## FABP4, Fatty acid-binding protein, adipocyte, Homo sapiens

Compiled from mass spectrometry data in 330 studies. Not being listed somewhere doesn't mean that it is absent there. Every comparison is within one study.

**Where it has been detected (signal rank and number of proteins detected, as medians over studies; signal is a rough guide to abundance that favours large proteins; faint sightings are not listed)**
cultured adipocytes	#4 of 6000 (1 study)
subcutaneous adipose tissue	#10 of 3100 (4 studies, 4 to 17)
brown adipocytes	#12 of 3100 (1 study)
mature monocyte-derived dendritic cells (Homo sapiens with human herpesvirus 1)	#14 of 3800 (1 study)
visceral adipose tissue	#11 of 2300 (3 studies, 4 to 13)
mature monocyte-derived dendritic cells (Homo sapiens with human herpesvirus 2)	#16 of 3800 (1 study)
mature monocyte-derived dendritic cells	#17 of 3800 (1 study)
monocyte-derived mature dendritic cells (Homo sapiens with Human alphaherpesvirus 1)	#20 of 3900 (1 study)
monocyte-derived mature dendritic cells	#20 of 3900 (1 study)
skull bone marrow	#24 of 4300 (1 study)
monocyte-derived mature dendritic cells (Homo sapiens with Human alphaherpesvirus 2)	#25 of 3900 (1 study)
liver endothelial cells	#38 of 8400 (1 study)
skull	#38 of 4200 (2 studies, 33 to 43)
vertebra	#45 of 5700 (1 study)
blood outgrowth endothelial cells	#60 of 8300 (1 study)
pelvis	#55 of 5400 (1 study)
adipocytes	#48 of 3700 (2 studies, 8 to 89)
tumor-associated macrophages	#56 of 4700 (2 studies, 35 to 76)
breast	#51 of 2600 (5 studies, 11 to 120)
urothelial cells	#92 of 7500 (1 study)
kidney perfusate	#20 of 310 (1 study)
cardiac endothelial cells	#110 of 8400 (1 study)
peritoneum	#21 of 320 (1 study)
urothelial cells (Homo sapiens with BK polyomavirus)	#120 of 7500 (1 study)
thoracic aorta	#110 of 6800 (1 study)
teratoma	#85 of 3400 (1 study)
lymph node perfusate	#58 of 1500 (1 study)
vertebral bone marrow	#43 of 760 (1 study)
pelvis bone marrow	#120 of 5500 (1 study)
synovial membrane	#140 of 7000 (1 study)
macrophages	#110 of 3900 (1 study)
SGBS preadipocytes	#100 of 2600 (1 study)
dermal microvascular endothelial cells	#160 of 6500 (1 study)
dermal lymphatic endothelial cells	#140 of 4600 (1 study)
THP-1 macrophages	#130 of 4000 (10 studies, middle half 42 to 190)
lung endothelial cells	#220 of 8500 (1 study)
tumor interstitial fluid	#130 of 2200 (1 study)
mammary gland	#89 of 950 (1 study)
infrarenal aorta	#140 of 2300 (1 study)
blood	#91 of 950 (1 study)
myocardium	#170 of 2800 (1 study)
coronary artery	#100 of 880 (1 study)
liver sinusoidal endothelial cells	#290 of 6800 (1 study)
hair shaft	#76 of 440 (3 studies, 42 to 130)
aortic endothelial cells	#290 of 6100 (2 studies, 220 to 350)
melanoma	#290 of 6100 (2 studies, 180 to 400)
lymph	#59 of 250 (1 study)
sonicate fluid	#170 of 1900 (2 studies, 44 to 290)
vertebra bone marrow	#290 of 5400 (1 study)
left atrium	#280 of 5300 (1 study)
meninges	#220 of 3100 (1 study)
Merkel cell carcinoma xenograft tumor (Homo sapiens with Mus musculus)	#460 of 11000 (1 study)
olfactory mucosa	#260 of 3300 (1 study)
vertebral bone	#87 of 360 (1 study)
soleus muscle	#320 of 4700 (2 studies, 290 to 350)
right ventricle myocardium	#240 of 2600 (1 study)
bronchoalveolar lavage fluid	#220 of 1800 (5 studies, 67 to 740)
left ventricle myocardium	#270 of 2700 (3 studies, 250 to 1300)
femoral artery	#320 of 3600 (1 study)
sputum	#230 of 1800 (3 studies, 190 to 600)
urinary bladder	#310 of 3100 (2 studies, 150 to 470)
interventricular septum	#420 of 5400 (1 study)
surgical drain fluid	#240 of 1700 (1 study)
thyroid	#260 of 1900 (2 studies, 210 to 300)
THP-1 macrophages (Homo sapiens with Vaccinia virus)	#520 of 7200 (1 study)
appendix	#280 of 2000 (1 study)
carotid artery	#110 of 280 (1 study)
skin	#370 of 3200 (10 studies, middle half 210 to 530)
kidney endothelial cells	#610 of 8500 (1 study)
left ventricle	#480 of 5000 (5 studies, 440 to 1500)
dermal interstitial fluid	#260 of 1300 (1 study)
placenta	#330 of 2000 (2 studies, 110 to 540)
muscle-tendon tissue	#410 of 3000 (1 study)
endothelial colony forming cells	#680 of 8300 (1 study)
lung	#480 of 4000 (8 studies, middle half 270 to 1200)
pheochromocytoma cells	#450 of 3600 (1 study)
iPSC-derived macrophages	#440 of 3400 (2 studies, 77 to 810)
adipose tissue mast cells	#420 of 3000 (1 study)
brain endothelial cells	#710 of 8500 (1 study)
type 1 skeletal muscle fibers	#340 of 1900 (1 study)
monocyte-derived macrophages	#560 of 5000 (6 studies, 100 to 1600)
right atrium	#590 of 5200 (2 studies, 490 to 690)
internal thoracic artery endothelial cells	#460 of 3000 (1 study)
melanoma tumor	#460 of 2700 (1 study)
thyroid gland	#570 of 4100 (2 studies, 520 to 630)
heart left ventricle	#520 of 3100 (5 studies, 300 to 720)
mural thrombus	#400 of 1700 (1 study)
bile	#440 of 2000 (2 studies, 370 to 500)
3D bone model	#570 of 3300 (1 study)
blood serum	#360 of 1300 (1 study)
peripheral nerve	#210 of 450 (1 study)
skeletal muscle	#470 of 2100 (17 studies, middle half 400 to 620)
skeletal muscle interstitial fluid	#200 of 380 (1 study)
breast tumor	#560 of 2900 (5 studies, 300 to 1200)
type 2 skeletal muscle fibers	#460 of 1900 (1 study)
colon submucosa/wall	#580 of 3000 (1 study)
cytotrophoblast progenitor cells	#580 of 2900 (1 study)
skeletal muscle fibers	#500 of 2000 (6 studies, 200 to 890)
oral squamous cell carcinoma	#770 of 4600 (1 study)
breast lobules	#350 of 900 (1 study)
outer annulus fibrosus	#460 of 1500 (1 study)
head and neck squamous cell carcinoma tumor	#1200 of 9200 (1 study)
NP/inner annulus fibrosus	#380 of 990 (1 study)
trigeminal ganglion	#580 of 2300 (1 study)
drain fluid	#470 of 1500 (1 study)
heart	#740 of 3500 (4 studies, 280 to 940)
lung adenocarcinoma	#880 of 4800 (2 studies, 700 to 1000)
Huh7 xenograft tumor (Homo sapiens with Mus musculus)	#850 of 4400 (1 study)
carotid atherosclerotic plaque	#880 of 4400 (1 study)
gingival crevicular fluid	#400 of 880 (1 study)
circulating osteoprogenitor cells	#730 of 2900 (1 study)
umbilical vein endothelial cells	#1000 of 5600 (4 studies, 200 to 2900)
dermis	#390 of 810 (1 study)
placental villi (Homo sapiens with Zika virus)	#800 of 3200 (1 study)
sural nerve	#430 of 920 (1 study)
abdominal aorta	#350 of 600 (1 study)
exocrine pancreas	#1200 of 6700 (1 study)
right atrial appendage	#940 of 3900 (1 study)
placental villi	#850 of 3200 (1 study)
Burkitt lymphoma tumor	#1100 of 4900 (1 study)
colon	#1000 of 4300 (5 studies, 320 to 2300)
lung alveoli	#640 of 1700 (1 study)
coronary artery endothelial cells	#1100 of 4800 (2 studies, 320 to 1900)
temporal artery	#1000 of 4200 (1 study)
fibroblastic foci	#840 of 2700 (1 study)
PC-3 cells	#1300 of 6400 (9 studies, middle half 560 to 2100)
inner annulus fibrosus	#520 of 970 (1 study)
left atrial appendage	#780 of 2200 (1 study)
glomerulus	#680 of 1700 (2 studies, 570 to 800)
hepatocyte spheroids	#990 of 3200 (1 study)
colorectal tumor	#1900 of 10000 (1 study)
Ewing sarcoma cells	#1600 of 7300 (1 study)
epithelium overlying fibroblastic foci	#950 of 2500 (1 study)
mitral valve	#1000 of 3000 (1 study)
aortic valve	#1200 of 3800 (1 study)
intestine	#930 of 2200 (1 study)
liver spheroids	#1600 of 5900 (1 study)
metastatic pancreatic ductal adenocarcinoma tumor	#1700 of 7000 (1 study)
ovarian tumor	#1700 of 6800 (2 studies, 1400 to 2000)
prefrontal cortex	#860 of 1600 (1 study)
hCMEC/D3 cells	#1600 of 5500 (2 studies, 1500 to 1600)
lymph node	#960 of 2000 (1 study)
lentoid bodies	#2000 of 8700 (1 study)
pericytes (Homo sapiens with Human immunodeficiency virus 1 with Severe acute respiratory syndrome coronavirus 2)	#1700 of 6500 (1 study)
colon mucosa	#1300 of 3700 (4 studies, 830 to 2300)
pancreatic islets	#1500 of 4700 (3 studies, 980 to 2800)
monocyte-derived dendritic cells	#1000 of 2100 (1 study)
jejunal mucosa	#1800 of 6400 (1 study)
epithelial cells	#1200 of 2900 (1 study)
pericytes (Homo sapiens with Severe acute respiratory syndrome coronavirus 2)	#2000 of 6500 (1 study)
lung tumor	#2000 of 6600 (3 studies, 1000 to 3700)
breast cell lines	#1200 of 2300 (1 study)
microglia	#2200 of 7200 (1 study)
Ewing sarcoma xenograft tumors (Homo sapiens with Mus musculus)	#2000 of 5600 (1 study)
pancreatic stroma	#1900 of 5300 (1 study)
kidney	#1500 of 2800 (4 studies, 1300 to 2300)
bone marrow plasma cells	#2000 of 4900 (2 studies, 1300 to 2700)
adipose-derived stem cells	#1600 of 3100 (1 study)
brain microvascular endothelial cells	#2400 of 6500 (2 studies, 530 to 4200)
endothelial cells	#1900 of 4300 (1 study)
pericytes	#2400 of 6500 (1 study)
nasal mucosa	#1900 of 4000 (1 study)
rectal cancer	#1900 of 4000 (1 study)
HFFF-TERT fibroblasts	#2300 of 5700 (1 study)
iPSC-derived microglia	#2000 of 4500 (2 studies, 850 to 3200)
liver	#2200 of 5400 (8 studies, middle half 1900 to 2700)
pancreas	#1600 of 2600 (5 studies, 1000 to 3200)
kidney cortex	#2500 of 6200 (1 study)
HUVEC	#3000 of 8500 (3 studies, 310 to 6000)
HFFF-TERT fibroblasts (Homo sapiens with Vaccinia virus)	#2400 of 5800 (1 study)
liver metastasis	#2700 of 7000 (1 study)
pancreatic tumor	#3000 of 8200 (2 studies, 1400 to 4600)
cortical organoids	#2300 of 4800 (1 study)
ileum	#2000 of 3500 (1 study)
transplanted colon organoids	#2300 of 4700 (1 study)
exocrine pancreas parenchyma	#2600 of 5900 (1 study)
occipital artery	#2200 of 4200 (1 study)
iPSC-derived endothelial cells	#2900 of 6700 (1 study)
honeycomb cyst airway	#2100 of 3500 (1 study)
kidney tubulointerstitium	#2900 of 6800 (1 study)
MRC-5 cells	#2800 of 5900 (1 study)
MRC-5 cells (Homo sapiens with Simian adenovirus Y25 with Severe acute respiratory syndrome coronavirus 2)	#2800 of 5900 (1 study)
cardiac fibroblasts	#2300 of 3900 (1 study)
A431 cells	#3000 of 6200 (2 studies, 3000 to 3100)
HFFF-TERT fibroblasts (Homo sapiens with Human betaherpesvirus 5)	#3400 of 7800 (1 study)
EA.hy926 cells	#3500 of 7900 (2 studies, 2600 to 4300)
adrenal gland	#3300 of 6900 (2 studies, 2200 to 4400)
paraganglioma	#2400 of 3500 (1 study)
cerebral cortex	#3100 of 5600 (1 study)
HepG2 cells	#3100 of 5300 (3 studies, 2300 to 4500)
stem cell-derived cardiomyocyte aggregates	#2800 of 4000 (1 study)
ovarian carcinoma	#3000 of 4400 (1 study)
IMR-90 cells	#4000 of 7500 (1 study)
LPS141 cells	#4100 of 6600 (1 study)
pancreatic neuroendocrine neoplasm	#4300 of 7000 (1 study)
placenta barrier model	#4500 of 7000 (1 study)
midbrain organoids	#4400 of 6300 (1 study)
retinal pigment epithelium	#4800 of 7100 (1 study)
kidney tubular epithelial cells	#5500 of 9200 (1 study)
PSN1 cells	#5700 of 8900 (1 study)
embryoid bodies	#5900 of 9000 (1 study)
HT-1080 cells	#6100 of 8900 (1 study)

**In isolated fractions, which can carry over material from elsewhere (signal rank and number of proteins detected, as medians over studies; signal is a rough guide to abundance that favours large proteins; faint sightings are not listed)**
adipocytes, culture medium	#15 of 1600 (1 study)
kidney machine perfusate, depleted of abundant proteins	#53 of 600 (1 study)
lung, soluble fraction	#150 of 2300 (1 study)
adipocytes, mitochondria	#160 of 2000 (1 study)
breast adipose tissue, extracellular vesicles	#180 of 2300 (1 study)
blood, depleted of abundant proteins	#120 of 710 (1 study)
omentum, extracellular matrix	#120 of 730 (1 study)
adipocytes, extracellular vesicles	#160 of 920 (1 study)
placenta, culture medium	#130 of 490 (1 study)
skin, cellular extract	#240 of 1500 (1 study)
bronchoalveolar lavage fluid, depleted of abundant proteins	#310 of 1200 (2 studies, 190 to 430)
aorta, whole extract	#420 of 2000 (1 study)
appendix, lysosome-enriched fraction	#530 of 2100 (1 study)
neuroblastoma xenograft, plasma membrane	#1200 of 4300 (1 study)
IMR-90 cells, soluble fraction	#1600 of 7100 (1 study)

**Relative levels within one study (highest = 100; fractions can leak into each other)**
urinary tract cancer cells 100, biliary tract cancer cell lines 45, pancreas cancer cell lines 21, upper aerodigestive tract cancer cell lines 20, down to esophagus cancer cell lines 11
liver sinusoidal endothelial cells 100
MM1 cells 100, SIG-M5 cells 15, MM6 cells 14
iPSC-derived endothelial cells 100, HUVEC 12
white adipose tissue 100, adipocytes 90, stromal vascular fraction 43
SNU-182 cells 100, HepG2 cells 19, PLC/PRF/5 cells 11

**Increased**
human ASC/TERT1 adipose-derived mesenchymal stem cells carrying an empty vector; osteogenic induction for 14 days vs growth medium (day 0), mock control cells: 7.6x (n=3)
human bone marrow-derived mesenchymal stromal cells expanded in culture; adipogenic differentiation (14 days) vs undifferentiated: quantified only in Adipocytes (n=5)
engineered cardiac microtissues from human embryonic stem cell-derived cardiomyocytes and fibroblasts; hESC-macrophage engraftment vs no macrophages, day 3: 7.8x (n=7)
engineered cardiac microtissues from human embryonic stem cell-derived cardiomyocytes and fibroblasts; hESC-macrophage engraftment vs no macrophages, day 14: 11x (n=9)
primary human coronary artery endothelial cells cultured for 7 days; 1% O2 vs 20% O2 for 7 days: 2.4x (n=5)
normal human dermal fibroblasts cultured in vitro; conversion into adipocyte-like cells vs non-converted fibroblasts: quantified only in Adipocyte-like (n=6)
adipocytes differentiated in culture from stromal vascular fraction cells of human subcutaneous adipose tissue; rosiglitazone vs solvent control: 81x (n=7)
embryoid bodies differentiated from human H9 embryonic stem cells vs human H9 embryonic stem cells; embryoid body differentiation vs undifferentiated stem cells: 2x (n=3)
human HaCaT keratinocyte cell pellets; IL-1β vs vehicle control: 11x (n=5)
proliferative early-passage human IMR90 lung fibroblasts; hydrogen peroxide (2 h, lysed 24 h later) vs untreated: 1.8x (n=3)
human iPSC-derived endothelial cells vs human induced pluripotent stem cells; iPSC-derived endothelial cells (day 21) vs undifferentiated iPSCs: quantified only in iEC (n=3)
liver tissue of hepatocellular carcinoma patients; hepatocellular carcinoma tumor vs matched adjacent non-tumor tissue: 2.2x (n=8)
RIPA-soluble protein fraction of human liver tissue; severe alcohol-related hepatitis vs healthy liver: 3.4x (n=11)
RIPA-soluble protein fraction of human liver tissue; alcohol-related cirrhosis vs healthy liver: 10x (n=11)
monocyte-derived myeloid cells from healthy human blood donors vs monocytes from healthy human blood donors; M1 macrophages vs monocytes: 53x (n=3)
monocyte-derived myeloid cells from healthy human blood donors vs monocytes from healthy human blood donors; M2 macrophages vs monocytes: 180x (n=3)
human macrophages cultured on type I collagen; M2a vs M1 polarization, both in 2D culture: 2.8x (n=2)
human macrophages cultured on type I collagen; M2a vs M1 polarization, both in 3D collagen gel: 6.5x (n=2)
human MDA-MB-231 triple-negative breast cancer cells; cisplatin-resistant vs cisplatin-sensitive: 4.4x (n=3)
human MDA-MB-231 triple-negative breast cancer cells; cisplatin-resistant vs cisplatin-sensitive: 6.1x (n=3)
human mesenchymal stem cells during induced adipogenic differentiation; day 2 vs day 0 of adipogenic induction, no inhibitor: 6.6x (n=3)
human PC3 prostate cancer cells vs human RWPE-1 benign prostate epithelial cells; PC3 prostate cancer cells vs benign RWPE-1 cells, both in MEM: 33x (n=3)
human PC3 cells; compound T (48 h) vs DMSO: 2.5x (n=3)
human PC-3 prostate cancer cells; β-boswellic acid (50 µM, 48 h) vs untreated: 1.8x (n=3)
human induced pluripotent stem cell-derived retinal pigment epithelium monolayers; 12 h after enzymatic dissociation vs undissociated monolayer: 2x (n=3)
human induced pluripotent stem cell-derived retinal pigment epithelium monolayers; 48 h after enzymatic dissociation vs undissociated monolayer: 1.5x (n=3)
in vitro differentiated human SGBS adipocytes; rosiglitazone vs DMSO (8 days): 2x (n=3)
sputum of adults and adolescents; primary ciliary dyskinesia vs cystic fibrosis before therapy: 15x (n=29)
urine of adult people; CKD stage 5 vs healthy controls: 300x (n=6)
urine of adult people; CKD stage 5 vs CKD stage 1: 80x (n=9)

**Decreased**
adrenal gland tissue from children; adrenocortical tumour vs normal adrenal tissue: 2x (n=32)
primary human brain microvascular endothelial cells grown in culture; 50 µM morphine (24 h) vs untreated: 2x (n=3)
primary human brain microvascular endothelial cells grown in culture; 100 µM morphine (24 h) vs untreated: 1.8x (n=3)
surgically resected breast tissue from patients with triple-negative breast cancer; triple-negative breast tumor vs matched adjacent non-tumor tissue: 13x (n=9)
formalin-fixed paraffin-embedded tissue from colorectal cancer patients; primary colorectal cancer tumour vs normal colon tissue: 4.1x (n=16)
colon tissue of patients with metastatic colorectal cancer; primary colorectal carcinoma vs normal adjacent mucosa: 6.4x (n=4)
colon tissue from colorectal cancer patients; colorectal cancer tumor vs adjacent normal tissue: 5.8x (n=45)
colorectal adenocarcinoma tissue of colorectal cancer patients vs colonic mucosa of colorectal cancer patients; colorectal adenocarcinoma vs matched benign colonic mucosa: 9.7x (n=15)
microdissected parenchymal regions of pancreas from pancreatic ductal adenocarcinoma patients; neoplastic parenchyma vs histologically healthy acinar parenchyma: 3.5x (n=9)
3D spheroids of primary human hepatocytes; serum-free substitute vs fetal bovine serum at seeding, 3 weeks culture: 9.6x (n=4)
human HepG2 cells; simvastatin (25 µM, 48 h) vs vehicle control: 2.6x (n=3, technical repeats)
human HFFF-TERT fibroblasts; MG132 (from 2 h after infection) vs no MG132, in vaccinia virus infection at 12 h: 1.6x (n=3)
human HT-1080 fibrosarcoma cells; RSL3 vs vehicle (DMSO): 1.6x (n=3)
proliferative early-passage human IMR90 lung fibroblasts; serum starvation (0.01% FBS, 1 day) vs complete medium: 1.6x (n=3)
human IMR90 lung fibroblasts; replicative senescent vs proliferative cells: 2.4x (n=4)
macrophages differentiated from human induced pluripotent stem cells; IFNγ plus LPS vs IL-4 (48 h): 7.4x (n=3)
liver tissue of patients with metastatic colorectal cancer vs colon tissue of patients with metastatic colorectal cancer; liver metastasis vs normal adjacent colon mucosa: 7.8x (n=4)
RIPA-soluble protein fraction of human liver tissue; severe alcohol-related hepatitis vs alcohol-related cirrhosis: 3x (n=12)
surgically resected lung tissue from lung adenocarcinoma patients; lung adenocarcinoma vs matched adjacent normal lung: 4.8x (n=22)
lung tissue of non-small cell lung cancer patients; lung tumor vs normal tumor-adjacent tissue: 7.1x (n=25)
early-stage non-small cell lung cancer tumours; large cell carcinoma vs adenocarcinoma: 1.4x (n=22)
in vitro polarized macrophages derived from blood monocytes of healthy donors; M1 polarization (LPS + IFN-gamma) vs M2 polarization (IL-4 + IL-13): 15x (n=3)
monocyte-derived myeloid cells from healthy human blood donors; CAF-induced MDSC vs immature dendritic cells: 25x (n=3)
human PC-3 prostate cancer cells; long-term zinc treatment vs untreated: 4.2x (n=3)
FFPE salivary gland tissue from patients; salivary duct carcinoma vs non-tumoral tissue: 9.4x (n=3)
in vitro differentiated human SGBS adipocytes; 10 µM TBBPA vs DMSO (8 days): 1.5x (n=4)
serum-free conditioned medium from PMA-differentiated human THP-1 macrophages; M1 polarisation (IFN-γ and LPS) vs unpolarised M0: 1.9x (n=3)
decalcified lumbar vertebral cancellous bone from human cadavers; osteoblastic vs osteolytic prostate cancer bone metastasis: 1.7x (n=14)

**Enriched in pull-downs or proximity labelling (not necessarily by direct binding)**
neutravidin pull-downs of biotinylated proteins from human adipocytes differentiated in culture from adipose-derived progenitor cells; PLIN1-APEX2 labeling vs negative control without H2O2, both with forskolin: 4.1x (n=3)

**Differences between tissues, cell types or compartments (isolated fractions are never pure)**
Homo sapiens; primary adipocytes vs stromal vascular fraction: 2.1x higher (n=7)
guanidine-HCl extracts of thoracic aortic aneurysm tissue from patients; heparin cation exchange peak vs protein extract: 7.2x lower (n=4)
laser-capture microdissected formalin-fixed lung tissue from humans; fibroblastic foci vs IPF alveoli: 1.7x higher (n=12)
Homo sapiens; immortalized HCMEC/D3 cells vs primary HBMVEC: 3.8x higher (n=3)
Homo sapiens; whole adipose tissue vs stromal vascular fraction: 2.4x higher (n=7)

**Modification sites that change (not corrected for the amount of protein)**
S13 phosphorylation (P15090): differentiated human SGBS adipocytes at day 12; 2 µM rosiglitazone vs solvent control: 11x higher (n=4)